## Protein composition of mouse embryonic stem cell nuclear extracts (rows 1–279 of 6699)

Nuclei were isolated from mouse embryonic stem cells, and their proteins were digested and fractionated at high pH to measure nuclear protein abundance deeply. The work supported a study of chromosome folding with a DNA-methylation-based method (damC), where nuclear protein copy numbers help interpret contact measurements.

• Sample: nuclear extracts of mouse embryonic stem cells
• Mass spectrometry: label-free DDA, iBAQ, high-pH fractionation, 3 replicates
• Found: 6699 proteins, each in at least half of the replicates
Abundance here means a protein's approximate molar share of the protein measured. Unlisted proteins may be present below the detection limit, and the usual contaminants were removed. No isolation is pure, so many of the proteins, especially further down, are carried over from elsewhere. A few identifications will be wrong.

1. Histone H4 (H4c1) [P62806] [2.2%, known location: nucleus and chromosome]
2. Histone H3.2 (H3c2) [P84228] [1.6%, known location: nucleus and chromosome]
3. Histone H1.1 (H1-1) [P43275] [1.2%, known location: nucleus and chromosome]
4. Histone H2B type 1-C/E/G (H2bc4/H2bc9) [Q6ZWY9] [1.1%, known location: nucleus and chromosome]
5. Elongation factor 1-alpha 1 (Eef1a1) [P10126] [1%, known location: cytoplasm and nucleus]
6. Nucleophosmin (Npm1) [Q61937] [0.97%, known location: nucleus and nucleolus]
7. Actin, cytoplasmic 2 (Actg1) [P63260] [0.91%, known location: cytoplasm and cytoskeleton]
8. High mobility group protein B2 (Hmgb2) [P30681] [0.77%, known location: nucleus and chromosome]
9. Histone H2AX (H2ax) [P27661] [0.75%, known location: nucleus and chromosome]
10. Small ubiquitin-related modifier 2 (Sumo2) [P61957] [0.71%, known location: nucleus and pml body]
11. Heterogeneous nuclear ribonucleoprotein A3 (Hnrnpa3) [Q8BG05] [0.69%, known location: nucleus]
12. Histone H2A.Z (H2az1/H2az2) [P0C0S6] [0.61%, known location: nucleus and chromosome]
13. Ubiquitin-ribosomal protein eS31 fusion protein (Rps27a) [P62983] [0.61%, known location: cytoplasm and nucleus]
14. Large ribosomal subunit protein uL23 (Rpl23a) [P62751] [0.55%, known location: cytoplasm and nucleus]
15. Nucleolin (Ncl) [P09405] [0.55%, known location: nucleus and nucleolus]
16. Heterogeneous nuclear ribonucleoproteins A2/B1 (Hnrnpa2b1) [O88569] [0.53%, known location: nucleus and nucleoplasm]
17. Heterogeneous nuclear ribonucleoprotein A1 (Hnrnpa1) [P49312] [0.49%, known location: nucleus and cytoplasm]
18. Heterogeneous nuclear ribonucleoprotein K (Hnrnpk) [P61979] [0.47%, known location: cytoplasm and nucleus]
19. Large ribosomal subunit protein uL4 (Rpl4) [Q9D8E6] [0.47%, known location: cytoplasm]
20. Large ribosomal subunit protein P2 (Rplp2) [P99027] [0.46%]
21. Splicing factor, proline- and glutamine-rich (Sfpq) [Q8VIJ6] [0.45%, known location: nucleus and cytoplasm]
22. Large ribosomal subunit protein eL8 (Rpl7a) [P12970] [0.45%, known location: cytoplasm]
23. Probable ATP-dependent RNA helicase DDX5 (Ddx5) [Q61656] [0.43%, known location: nucleus and nucleolus]
24. Heterogeneous nuclear ribonucleoprotein L (Hnrnpl) [G5E924] [0.41%]
25. Heat shock cognate 71 kDa protein (Hspa8) [P63017] [0.41%, known location: cytoplasm and melanosome]
26. Polypyrimidine tract-binding protein 1 (Ptbp1) [P17225] [0.41%, known location: nucleus]
27. Small ribosomal subunit protein uS11 (Rps14) [P62264] [0.4%, known location: cytoplasm and nucleus]
28. Heterogeneous nuclear ribonucleoproteins C1/C2 (Hnrnpc) [Q9Z204] [0.39%, known location: nucleus]
29. Large ribosomal subunit protein eL27 (Rpl27) [P61358] [0.38%, known location: cytoplasm and cytosol]
30. Small ribosomal subunit protein eS7 (Rps7) [P62082] [0.38%, known location: cytoplasm and cytoskeleton]
31. Transcription intermediary factor 1-beta (Trim28) [Q62318] [0.38%, known location: nucleus]
32. Heterogeneous nuclear ribonucleoprotein A/B (Hnrnpab) [Q99020] [0.37%, known location: nucleus and cytoplasm]
33. Chromobox protein homolog 3 (Cbx3) [P23198] [0.37%, known location: nucleus]
34. Ribosomal L1 domain-containing protein 1 (Rsl1d1) [Q8BVY0] [0.37%, known location: nucleus and nucleolus]
35. Large ribosomal subunit protein uL30 (Rpl7) [P14148] [0.37%, known location: cytoplasm]
36. Large ribosomal subunit protein eL19 (Rpl19) [P84099] [0.36%, known location: cytoplasm]
37. Large ribosomal subunit protein eL6 (Rpl6) [P47911] [0.36%, known location: cytoplasm and cytosol]
38. Large ribosomal subunit protein uL1 (Rpl10a) [P53026] [0.35%, known location: cytoplasm]
39. Histone H1.4 (H1-4) [P43274] [0.35%, known location: nucleus and chromosome]
40. Myb-binding protein 1A (Mybbp1a) [Q7TPV4] [0.35%, known location: nucleus and nucleolus]
41. Large ribosomal subunit protein eL13 (Rpl13) [P47963] [0.34%, known location: cytoplasm]
42. Histone H1.3 (H1-3) [P43277] [0.34%, known location: nucleus and chromosome]
43. Large ribosomal subunit protein eL18 (Rpl18) [P35980] [0.34%, known location: cytoplasm and cytosol]
44. Large ribosomal subunit protein uL2 (Rpl8) [P62918] [0.34%, known location: cytoplasm]
45. ATP synthase F(1) complex catalytic subunit beta, mitochondrial (Atp5f1b) [P56480] [0.33%, known location: mitochondrion]
46. Large ribosomal subunit protein eL14 (Rpl14) [Q9CR57] [0.31%, known location: cytoplasm]
47. Lamin-B1 (Lmnb1) [P14733] [0.31%, known location: nucleus]
48. Glyceraldehyde-3-phosphate dehydrogenase (Gapdh) [P16858] [0.31%, known location: cytoplasm and cytosol]
49. Small ribosomal subunit protein eS1 (Rps3a) [P97351] [0.31%, known location: cytoplasm and nucleus]
50. ATP-dependent RNA helicase DDX39A (Ddx39a) [Q8VDW0] [0.29%, known location: nucleus and cytoplasm]
51. Vimentin (Vim) [P20152] [0.29%, known location: cytoplasm and cytoskeleton]
52. Small ribosomal subunit protein eS8 (Rps8) [P62242] [0.29%, known location: cytoplasm and membrane]
53. Small ribosomal subunit protein uS10 (Rps20) [P60867] [0.29%, known location: cytoplasm]
54. TAR DNA-binding protein 43 (Tardbp) [Q921F2] [0.29%, known location: nucleus and cytoplasm]
55. Heterogeneous nuclear ribonucleoprotein F (Hnrnpf) [Q9Z2X1] [0.29%, known location: nucleus and nucleoplasm]
56. Small ribosomal subunit protein eS4 (Rps4x) [P62702] [0.29%, known location: cytoplasm and nucleus]
57. Nucleolar RNA helicase 2 (Ddx21) [Q9JIK5] [0.28%, known location: nucleus and nucleolus]
58. Matrin-3 (Matr3) [Q8K310] [0.28%, known location: nucleus]
59. Translationally-controlled tumor protein (Tpt1) [P63028] [0.28%, known location: cytoplasm]
60. Heterogeneous nuclear ribonucleoprotein U (Hnrnpu) [Q8VEK3] [0.27%, known location: nucleus and chromosome]
61. High mobility group protein B1 (Hmgb1) [P63158] [0.27%, known location: nucleus and cytoplasm]
62. Histone H1.5 (H1-5) [P43276] [0.27%, known location: nucleus and chromosome]
63. Nucleolar protein 56 (Nop56) [Q9D6Z1] [0.27%, known location: nucleus and nucleolus]
64. rRNA 2'-O-methyltransferase fibrillarin (Fbl) [P35550] [0.27%, known location: nucleus and nucleolus]
65. ATP synthase F(1) complex subunit alpha, mitochondrial (Atp5f1a) [Q03265] [0.26%, known location: mitochondrion and cell membrane]
66. Large ribosomal subunit protein uL3 (Rpl3) [P27659] [0.26%, known location: nucleus and nucleolus]
67. Histone H2A type 1 (Hist1h2ab) [P22752] [0.26%]
68. Heterogeneous nuclear ribonucleoprotein M (Hnrnpm) [Q9D0E1] [0.26%, known location: nucleus]
69. Large ribosomal subunit protein uL18 (Rpl5) [P47962] [0.26%, known location: cytoplasm and nucleus]
70. Insulin-like growth factor 2 mRNA-binding protein 1 (Igf2bp1) [O88477] [0.26%, known location: nucleus and cytoplasm]
71. Peptidyl-prolyl cis-trans isomerase A (Ppia) [P17742] [0.25%, known location: cytoplasm and secreted]
72. Elongation factor 1-delta (Eef1d) [P57776] [0.25%, known location: nucleus]
73. Small ribosomal subunit protein eS17 (Rps17) [P63276] [0.25%, known location: cytoplasm and nucleus]
74. Small nuclear ribonucleoprotein Sm D2 (Snrpd2) [P62317] [0.25%, known location: cytoplasm and cytosol]
75. Small ribosomal subunit protein uS7 (Rps5) [P97461] [0.24%, known location: cytoplasm and nucleus]
76. Non-POU domain-containing octamer-binding protein (Nono) [Q99K48] [0.24%, known location: nucleus and nucleolus]
77. Protein dpy-30 homolog (Dpy30) [Q99LT0] [0.24%, known location: nucleus and Golgi]
78. ADP/ATP translocase 2 (Slc25a5) [P51881] [0.24%, known location: mitochondrion and membrane]
79. High mobility group protein HMG-I/HMG-Y (Hmga1) [P17095] [0.24%, known location: nucleus and chromosome]
80. Histone-binding protein RBBP4 (Rbbp4) [Q60972] [0.23%, known location: nucleus and chromosome]
81. Small ribosomal subunit protein eS6 (Rps6) [P62754] [0.23%, known location: cytoplasm and nucleus]
82. 60 kDa heat shock protein, mitochondrial (Hspd1) [P63038] [0.23%, known location: mitochondrion]
83. Prohibitin 1 (Phb1) [P67778] [0.23%, known location: mitochondrion and nucleus]
84. Serine/arginine-rich splicing factor 1 (Srsf1) [Q6PDM2] [0.22%, known location: cytoplasm and nucleus]
85. Small nuclear ribonucleoprotein Sm D1 (Snrpd1) [P62315] [0.22%, known location: cytoplasm and cytosol]
86. Leucine-rich repeat-containing protein 59 (Lrrc59) [Q922Q8] [0.22%, known location: microsome membrane and endoplasmic reticulum]
87. Small ribosomal subunit protein eS25 (Rps25) [P62852] [0.22%, known location: cytoplasm]
88. Poly [ADP-ribose] polymerase 1 (Parp1) [P11103] [0.21%, known location: chromosome and nucleus]
89. Large ribosomal subunit protein uL22 (Rpl17) [Q9CPR4] [0.21%, known location: cytoplasm]
90. Polyadenylate-binding protein 1 (Pabpc1) [P29341] [0.21%, known location: cytoplasm and stress granule]
91. Y-box-binding protein 1 (Ybx1) [P62960] [0.21%, known location: cytoplasm and nucleus]
92. Small nuclear ribonucleoprotein Sm D3 (Snrpd3) [P62320] [0.21%, known location: cytoplasm and cytosol]
93. Small ribosomal subunit protein eS12 (Rps12) [P63323] [0.21%, known location: nucleus and nucleolus]
94. Nucleolar protein 58 (Nop58) [Q6DFW4] [0.2%, known location: nucleus and nucleolus]
95. LINE-1 type transposase domain-containing protein 1 (L1td1) [Q587J6] [0.2%]
96. Large ribosomal subunit protein P1 (Rplp1) [P47955] [0.2%]
97. Tubulin beta-5 chain (Tubb5) [P99024] [0.2%, known location: cytoplasm and cytoskeleton]
98. Large ribosomal subunit protein eL21 (Rpl21) [O09167] [0.19%, known location: cytoplasm and cytosol]
99. Eukaryotic translation initiation factor 5A-1 (Eif5a) [P63242] [0.19%, known location: cytoplasm and nucleus]
100. Ras GTPase-activating protein-binding protein 1 (G3bp1) [P97855] [0.19%, known location: cytoplasm and cytosol]
101. SAP domain-containing ribonucleoprotein (Sarnp) [Q9D1J3] [0.18%, known location: nucleus]
102. Large ribosomal subunit protein uL10 (Rplp0) [P14869] [0.18%, known location: nucleus and cytoplasm]
103. Nucleolar protein 1 (Nop2) [E9QN31] [0.18%]
104. Large ribosomal subunit protein uL24 (Rpl26) [P61255] [0.18%, known location: cytoplasm]
105. Cytochrome c oxidase subunit 2 (Mtco2) [P00405] [0.18%, known location: mitochondrion]
106. U2 small nuclear ribonucleoprotein A' (Snrpa1) [P57784] [0.18%, known location: nucleus]
107. GTP-binding nuclear protein Ran (Ran) [P62827] [0.18%, known location: nucleus and cytoplasm]
108. Cell growth-regulating nucleolar protein (Lyar) [Q08288] [0.18%, known location: nucleus and nucleolus]
109. Small ribosomal subunit protein uS13 (Rps18) [P62270] [0.18%, known location: cytoplasm]
110. Large ribosomal subunit protein uL11 (Rpl12) [P35979] [0.18%, known location: cytoplasm]
111. RNA-binding protein FUS (Fus) [P56959] [0.17%, known location: nucleus]
112. Elongation factor 1-gamma (Eef1g) [Q9D8N0] [0.17%]
113. Non-selective voltage-gated ion channel VDAC1 (Vdac1) [Q60932] [0.17%, known location: mitochondrion and cell membrane]
114. Large ribosomal subunit protein eL36 (Rpl36) [P47964] [0.17%, known location: cytoplasm and cytosol]
115. THO complex subunit 4 (Alyref/Alyref2) [O08583] [0.17%, known location: nucleus and cytoplasm]
116. ELAV-like protein 1 (Elavl1) [P70372] [0.17%, known location: cytoplasm and nucleus]
117. Importin subunit beta-1 (Kpnb1) [P70168] [0.17%, known location: cytoplasm and nucleus]
118. Cofilin-1 (Cfl1) [P18760] [0.17%, known location: nucleus and cytoplasm]
119. Elongation factor 1-beta (Eef1b) [O70251] [0.16%]
120. Importin subunit alpha-1 (Kpna2) [P52293] [0.16%, known location: cytoplasm and nucleus]
121. Small ribosomal subunit protein uS3 (Rps3) [P62908] [0.16%, known location: cytoplasm and nucleus]
122. Small ribosomal subunit protein eS19 (Rps19) [Q9CZX8] [0.16%, known location: cytoplasm and nucleus]
123. Small ribosomal subunit protein uS5 (Rps2) [P25444] [0.16%, known location: cytoplasm and nucleus]
124. Small ribosomal subunit protein uS15 (Rps13) [P62301] [0.16%, known location: cytoplasm and nucleus]
125. Heat shock protein HSP 90-beta (Hsp90ab1) [P11499] [0.16%, known location: cytoplasm and melanosome]
126. Small ribosomal subunit protein uS4 (Rps9) [Q6ZWN5] [0.16%, known location: cytoplasm and nucleus]
127. Protein SET (Set) [Q9EQU5] [0.16%, known location: cytoplasm and cytosol]
128. Splicing factor U2AF 65 kDa subunit (U2af2) [P26369] [0.16%, known location: nucleus]
129. Protein RCC2 (Rcc2) [Q8BK67] [0.16%, known location: nucleus and nucleolus]
130. DNA topoisomerase 2-alpha (Top2a) [Q01320] [0.16%, known location: cytoplasm and nucleus]
131. ATP-dependent RNA helicase A (Dhx9) [O70133] [0.16%, known location: nucleus and nucleoplasm]
132. H/ACA ribonucleoprotein complex subunit DKC1 (Dkc1) [Q9ESX5] [0.16%, known location: nucleus and nucleolus]
133. Large ribosomal subunit protein uL13 (Rpl13a) [P19253] [0.16%, known location: cytoplasm]
134. RNA binding motif protein, X-linked-like-1 (Rbmxl1) [Q91VM5] [0.15%, known location: nucleus]
135. Cytochrome b-c1 complex subunit 2, mitochondrial (Uqcrc2) [Q9DB77] [0.15%, known location: mitochondrion]
136. Large ribosomal subunit protein eL22 (Rpl22) [P67984] [0.15%, known location: cytoplasm]
137. Cytochrome c oxidase subunit 4 isoform 1, mitochondrial (Cox4i1) [P19783] [0.15%, known location: mitochondrion]
138. Serine/arginine-rich splicing factor 2 (Srsf2) [Q62093] [0.15%, known location: nucleus and nucleoplasm]
139. Large ribosomal subunit protein uL16 (Rpl10) [Q6ZWV3] [0.15%, known location: cytoplasm]
140. Eukaryotic initiation factor 4A-I (Eif4a1) [P60843] [0.15%, known location: cytoplasm and perinuclear region]
141. Serine/arginine-rich splicing factor 3 (Srsf3) [P84104] [0.15%, known location: nucleus and cytoplasm]
142. Nascent polypeptide-associated complex subunit alpha (Naca) [Q60817] [0.15%, known location: cytoplasm and nucleus]
143. Probable rRNA-processing protein EBP2 (Ebna1bp2) [Q9D903] [0.15%, known location: nucleus and nucleolus]
144. ATP-dependent RNA helicase DDX18 (Ddx18) [Q8K363] [0.15%, known location: nucleus and nucleolus]
145. 14-3-3 protein epsilon (Ywhae) [P62259] [0.15%, known location: nucleus and cytoplasm]
146. Nucleolar transcription factor 1 (Ubtf) [P25976] [0.15%, known location: nucleus and nucleolus]
147. Small ribosomal subunit protein uS2 (Rpsa) [P14206] [0.15%, known location: cell membrane and cytoplasm]
148. Ribosome biogenesis protein BRX1 homolog (Brix1) [Q9DCA5] [0.14%, known location: nucleus and nucleolus]
149. Large ribosomal subunit protein uL15 (Rpl27a) [P14115] [0.14%, known location: cytoplasm]
150. Large ribosomal subunit protein uL29 (Rpl35) [Q6ZWV7] [0.14%, known location: cytoplasm]
151. Small ribosomal subunit protein uS17 (Rps11) [P62281] [0.14%, known location: cytoplasm and nucleus]
152. Nucleolar and coiled-body phosphoprotein 1 (Nolc1) [E9Q5C9] [0.14%, known location: nucleus and nucleolus]
153. Heterogeneous nuclear ribonucleoprotein A0 (Hnrnpa0) [Q9CX86] [0.14%, known location: nucleus]
154. Heterogeneous nuclear ribonucleoprotein D0 (Hnrnpd) [Q60668] [0.14%, known location: nucleus and cytoplasm]
155. Pre-mRNA-processing factor 19 (Prpf19) [Q99KP6] [0.14%, known location: nucleus and nucleoplasm]
156. NHP2-like protein 1 (Snu13) [Q9D0T1] [0.14%, known location: nucleus and nucleolus]
157. Splicing factor 3B subunit 2 (Sf3b2) [Q3UJB0] [0.14%, known location: nucleus]
158. Undifferentiated embryonic cell transcription factor 1 (Utf1) [Q6J1H4] [0.14%, known location: nucleus]
159. Splicing factor 3A subunit 1 (Sf3a1) [Q8K4Z5] [0.13%, known location: nucleus]
160. KH domain-containing, RNA-binding, signal transduction-associated protein 1 (Khdrbs1) [Q60749] [0.13%, known location: nucleus and cytoplasm]
161. Poly(rC)-binding protein 1 (Pcbp1) [P60335] [0.13%, known location: nucleus and cytoplasm]
162. U1 small nuclear ribonucleoprotein 70 kDa (Snrnp70) [Q62376] [0.13%, known location: nucleus and nucleoplasm]
163. Splicing factor 1 (Sf1) [Q64213] [0.13%, known location: nucleus]
164. Heterogeneous nuclear ribonucleoprotein H (Hnrnph1) [O35737] [0.13%, known location: nucleus and nucleoplasm]
165. Small ribosomal subunit protein eS28 (Rps28) [P62858] [0.13%, known location: cytoplasm and cytosol]
166. Serine/arginine-rich splicing factor 5 (Srsf5) [O35326] [0.13%, known location: nucleus]
167. ATP-dependent RNA helicase DDX3X (Ddx3x) [Q62167] [0.13%, known location: cell membrane and nucleus]
168. Serine/arginine-rich splicing factor 6 (Srsf6) [Q3TWW8] [0.13%, known location: nucleus]
169. Nuclear pore glycoprotein p62 (Nup62) [Q63850] [0.13%, known location: nucleus and nuclear pore complex]
170. pre-rRNA 2'-O-ribose RNA methyltransferase FTSJ3 (Ftsj3) [Q9DBE9] [0.13%, known location: nucleus and nucleolus]
171. Small ribosomal subunit protein eS26 (Rps26) [P62855] [0.13%, known location: cytoplasm and cytosol]
172. RNA-binding protein Raly (Raly) [Q64012] [0.13%, known location: nucleus]
173. Chromobox protein homolog 1 (Cbx1) [P83917] [0.13%, known location: nucleus]
174. RNA-binding protein 14 (Rbm14) [Q8C2Q3] [0.13%, known location: nucleus and nucleolus]
175. Protein DEK (Dek) [Q7TNV0] [0.12%, known location: nucleus]
176. Small ubiquitin-related modifier 1 (Sumo1) [P63166] [0.12%, known location: nucleus and cytoplasm]
177. PC4 and SFRS1-interacting protein (Psip1) [Q99JF8] [0.12%, known location: nucleus]
178. Large ribosomal subunit protein eL31 (Rpl31) [P62900] [0.12%, known location: cytoplasm]
179. Transcription factor BTF3 (Btf3) [Q64152] [0.12%, known location: cytoplasm and nucleus]
180. Large ribosomal subunit protein eL32 (Rpl32) [P62911] [0.12%, known location: cytoplasm]
181. Eukaryotic initiation factor 4A-III (Eif4a3) [Q91VC3] [0.12%, known location: nucleus and cytoplasm]
182. SERPINE1 mRNA-binding protein 1 (Serbp1) [Q9CY58] [0.12%, known location: cytoplasm and nucleus]
183. DNA-directed RNA polymerase II subunit RPB7 (Polr2g) [P62488] [0.12%, known location: nucleus]
184. GTP-binding protein 4 (Gtpbp4) [Q99ME9] [0.12%, known location: nucleus and nucleolus]
185. Far upstream element-binding protein 2 (Khsrp) [Q3U0V1] [0.12%, known location: nucleus and cytoplasm]
186. Interleukin enhancer-binding factor 3 (Ilf3) [Q9Z1X4] [0.12%, known location: nucleus and nucleolus]
187. Prohibitin-2 (Phb2) [O35129] [0.12%, known location: mitochondrion and cytoplasm]
188. Small ribosomal subunit protein uS9 (Rps16) [P14131] [0.12%, known location: cytoplasm and nucleus]
189. Small ribosomal subunit protein eS27-like (Rps27l) [Q6ZWY3] [0.12%]
190. Large ribosomal subunit protein uL14 (Rpl23) [P62830] [0.12%, known location: cytoplasm]
191. U1 small nuclear ribonucleoprotein A (Snrpa) [Q62189] [0.12%, known location: nucleus]
192. Small ribosomal subunit protein uS12 (Rps23) [P62267] [0.12%, known location: cytoplasm and cytosol]
193. Bcl-2-associated transcription factor 1 (Bclaf1) [Q8K019] [0.11%, known location: cytoplasm and nucleus]
194. Enhancer of rudimentary homolog (Erh) [P84089] [0.11%, known location: nucleus]
195. Cytochrome b-c1 complex subunit 1, mitochondrial (Uqcrc1) [Q9CZ13] [0.11%, known location: mitochondrion]
196. Large ribosomal subunit protein eL15 (Rpl15) [Q9CZM2] [0.11%, known location: cytoplasm]
197. Elongation factor 2 (Eef2) [P58252] [0.11%, known location: cytoplasm and nucleus]
198. Serine/arginine-rich splicing factor 7 (Srsf7) [Q8BL97] [0.11%, known location: nucleus and cytoplasm]
199. RNA-binding protein 39 (Rbm39) [Q8VH51] [0.11%, known location: nucleus]
200. Guanine nucleotide-binding protein-like 3 (Gnl3) [Q8CI11] [0.11%, known location: nucleus and nucleolus]
201. ATP synthase peripheral stalk subunit OSCP, mitochondrial (Atp5po) [Q9DB20] [0.11%, known location: mitochondrion]
202. Small ribosomal subunit protein uS8 (Rps15a) [P62245] [0.11%, known location: cytoplasm and nucleus]
203. Polyadenylate-binding protein 2 (Pabpn1) [Q8CCS6] [0.11%, known location: cytoplasm and nucleus]
204. Chromobox protein homolog 5 (Cbx5) [Q61686] [0.11%, known location: nucleus and chromosome]
205. Histone deacetylase 1 (Hdac1) [O09106] [0.11%, known location: nucleus]
206. Barrier-to-autointegration factor (Banf1) [O54962] [0.11%, known location: nucleus and chromosome]
207. Heterogeneous nuclear ribonucleoprotein Q (Syncrip) [Q7TMK9] [0.11%, known location: nucleus and nucleoplasm]
208. Cell division cycle 5-like protein (Cdc5l) [Q6A068] [0.11%, known location: nucleus and cytoplasm]
209. Splicing factor 3B subunit 1 (Sf3b1) [Q99NB9] [0.1%, known location: nucleus]
210. Large ribosomal subunit protein uL6 (Rpl9) [P51410] [0.1%, known location: cytoplasm]
211. Thyroid hormone receptor-associated protein 3 (Thrap3) [Q569Z6] [0.1%, known location: nucleus and nucleoplasm]
212. BUB3-interacting and GLEBS motif-containing protein ZNF207 (Znf207) [Q9JMD0] [0.1%, known location: nucleus and chromosome]
213. Large ribosomal subunit protein eL24 (Rpl24) [Q8BP67] [0.1%, known location: cytoplasm]
214. MKI67 FHA domain-interacting nucleolar phosphoprotein (Nifk) [Q91VE6] [0.1%, known location: nucleus and nucleolus]
215. Protein transport protein Sec61 subunit beta (Sec61b) [Q9CQS8] [0.1%, known location: endoplasmic reticulum]
216. Serine/threonine-protein phosphatase PP1-alpha catalytic subunit (Ppp1ca) [P62137] [0.1%, known location: cytoplasm and nucleus]
217. Proliferation-associated protein 2G4 (Pa2g4) [P50580] [0.1%, known location: cytoplasm and nucleus]
218. Large ribosomal subunit protein eL30 (Rpl30) [P62889] [0.1%, known location: cytoplasm]
219. Sal-like protein 4 (Sall4) [Q8BX22] [0.099%, known location: cytoplasm and nucleus]
220. Cytochrome c oxidase subunit 5A, mitochondrial (Cox5a) [P12787] [0.099%, known location: mitochondrion]
221. Non-selective voltage-gated ion channel VDAC2 (Vdac2) [Q60930] [0.099%, known location: mitochondrion and membrane]
222. Ras GTPase-activating protein-binding protein 2 (G3bp2) [P97379] [0.098%, known location: cytoplasm and stress granule]
223. Apoptosis inhibitor 5 (Api5) [O35841] [0.098%, known location: nucleus and cytoplasm]
224. U3 small nucleolar RNA-associated protein NOL7 (Nol7) [Q9D7Z3] [0.098%, known location: nucleus and nucleolus]
225. Spectrin alpha chain, non-erythrocytic 1 (Sptan1) [P16546] [0.098%, known location: cytoplasm and cytoskeleton]
226. Chromodomain-helicase-DNA-binding protein 4 (Chd4) [Q6PDQ2] [0.098%, known location: nucleus and cytoplasm]
227. Lupus La protein homolog (Ssb) [P32067] [0.097%, known location: nucleus]
228. Eukaryotic translation initiation factor 1 (Eif1) [P48024] [0.097%, known location: cytoplasm]
229. Small ribosomal subunit protein uS19 (Rps15) [P62843] [0.097%, known location: cytoplasm]
230. Peroxiredoxin-1 (Prdx1) [P35700] [0.097%, known location: cytoplasm]
231. SWI/SNF-related matrix-associated actin-dependent regulator of chromatin subfamily A member 5 (Smarca5) [Q91ZW3] [0.096%, known location: nucleus and chromosome]
232. Nucleoporin NUP35 (Nup35) [Q8R4R6] [0.096%, known location: nucleus and nuclear pore complex]
233. Lamina-associated polypeptide 2, isoforms alpha/zeta (Tmpo) [Q61033] [0.096%, known location: nucleus and chromosome]
234. Eukaryotic translation initiation factor 6 (Eif6) [O55135] [0.096%, known location: cytoplasm and nucleus]
235. Something about silencing protein 10 (Utp3) [Q9JI13] [0.095%, known location: nucleus and nucleolus]
236. Methyl-CpG-binding domain protein 3 (Mbd3) [Q9Z2D8] [0.095%, known location: nucleus and chromosome]
237. Small nuclear ribonucleoprotein-associated protein B (Snrpb) [P27048] [0.095%, known location: cytoplasm and cytosol]
238. SWI/SNF complex subunit SMARCC1 (Smarcc1) [P97496] [0.095%, known location: nucleus and cytoplasm]
239. Developmental pluripotency-associated protein 4 (Dppa4) [Q8CCG4] [0.095%, known location: nucleus]
240. Myelin expression factor 2 (Myef2) [Q8C854] [0.094%, known location: nucleus]
241. Splicing factor 3A subunit 2 (Sf3a2) [Q62203] [0.094%, known location: nucleus]
242. Pumilio homolog 3 (Pum3) [Q8BKS9] [0.094%, known location: nucleus and nucleolus]
243. Poly(U)-binding-splicing factor PUF60 (Puf60) [Q3UEB3] [0.094%, known location: nucleus]
244. Heat shock protein HSP 90-alpha (Hsp90aa1) [P07901] [0.093%, known location: nucleus and cytoplasm]
245. Ribosome biogenesis regulatory protein homolog (Rrs1) [Q9CYH6] [0.093%, known location: nucleus and nucleolus]
246. SWI/SNF-related matrix-associated actin-dependent regulator of chromatin subfamily E member 1 (Smarce1) [O54941] [0.092%, known location: nucleus]
247. U3 small nucleolar RNA-associated protein 14 homolog A (Utp14a) [Q640M1] [0.092%, known location: nucleus and nucleolus]
248. RNA-binding protein 25 (Rbm25) [B2RY56] [0.092%, known location: nucleus and cytoplasm]
249. H/ACA ribonucleoprotein complex subunit 2 (Nhp2) [Q9CRB2] [0.091%, known location: nucleus and nucleolus]
250. Paraspeckle component 1 (Pspc1) [Q8R326] [0.09%, known location: nucleus and nucleolus]
251. Interleukin enhancer-binding factor 2 (Ilf2) [Q9CXY6] [0.09%, known location: nucleus and nucleolus]
252. Ran GTPase-activating protein 1 (Rangap1) [P46061] [0.088%, known location: cytoplasm and nucleus]
253. RuvB-like 1 (Ruvbl1) [P60122] [0.088%, known location: nucleus and nucleoplasm]
254. Non-histone chromosomal protein HMG-14 (Hmgn1) [P18608] [0.088%, known location: nucleus and cytoplasm]
255. FACT complex subunit SSRP1 (Ssrp1) [Q08943] [0.088%, known location: nucleus and chromosome]
256. Nucleoplasmin-3 (Npm3) [Q9CPP0] [0.087%, known location: nucleus and nucleolus]
257. 116 kDa U5 small nuclear ribonucleoprotein component (Eftud2) [O08810] [0.087%, known location: nucleus]
258. Peptidyl-prolyl cis-trans isomerase FKBP3 (Fkbp3) [Q62446] [0.087%, known location: nucleus]
259. Alpha-enolase (Eno1) [P17182] [0.086%, known location: cytoplasm and cell membrane]
260. Eukaryotic translation initiation factor 2 subunit 2 (Eif2s2) [Q99L45] [0.085%, known location: cytoplasm and cytosol]
261. Stress-70 protein, mitochondrial (Hspa9) [P38647] [0.085%, known location: mitochondrion and nucleus]
262. Spliceosome RNA helicase Ddx39b (Ddx39b) [Q9Z1N5] [0.083%, known location: nucleus and cytoplasm]
263. ATP synthase peripheral stalk subunit d, mitochondrial (Atp5pd) [Q9DCX2] [0.083%, known location: mitochondrion]
264. Pinin (Pnn) [O35691] [0.083%, known location: nucleus and cell junction]
265. Protein AATF (Aatf) [Q9JKX4] [0.082%, known location: nucleus and nucleolus]
266. DNA topoisomerase 1 (Top1) [Q04750] [0.081%, known location: nucleus and nucleolus]
267. Poly(rC)-binding protein 2 (Pcbp2) [Q61990] [0.081%, known location: nucleus and cytoplasm]
268. Caprin-1 (Caprin1) [Q60865] [0.081%, known location: cytoplasm and cytoplasmic ribonucleoprotein granule]
269. Large ribosomal subunit protein eL28 (Rpl28) [P41105] [0.081%, known location: cytoplasm]
270. RNA-binding protein 3 (Rbm3) [O89086] [0.081%, known location: nucleus and cytoplasm]
271. RNA-binding protein 8A (Rbm8a) [Q9CWZ3] [0.081%, known location: nucleus and cytoplasm]
272. Annexin (Anxa6) [F8WIT2] [0.08%]
273. A0A0R4J2A1 [0.08%]
274. Regulator of chromosome condensation (Rcc1) [Q8VE37] [0.08%, known location: nucleus and chromosome]
275. Histone H1.2 (H1-2) [P15864] [0.079%, known location: nucleus and chromosome]
276. Small ribosomal subunit protein eS24 (Rps24) [P62849] [0.078%, known location: cytoplasm and nucleus]
277. Transcription elongation regulator 1 (Tcerg1) [Q8CGF7] [0.077%, known location: nucleus]
278. Lymphocyte-specific helicase (Hells) [Q60848] [0.077%, known location: nucleus]
279. Luc7-like protein 3 (Luc7l3) [Q5SUF2] [0.077%, known location: nucleus]

Core histones and linker histones lead the list, followed by nucleophosmin, nucleolin, hnRNPs, splicing factors such as SFPQ and DDX5, and heterochromatin proteins TRIM28 and CBX3, all typical of nuclear and nucleolar material. Many ribosomal proteins, elongation factor 1-alpha, GAPDH, vimentin and mitochondrial ATP synthase subunits also rank high. Some of the ribosomal proteins may come from nucleolar ribosome assembly, but the cytoplasmic and mitochondrial proteins show this is a crude nuclear fraction that carries some cytoplasm.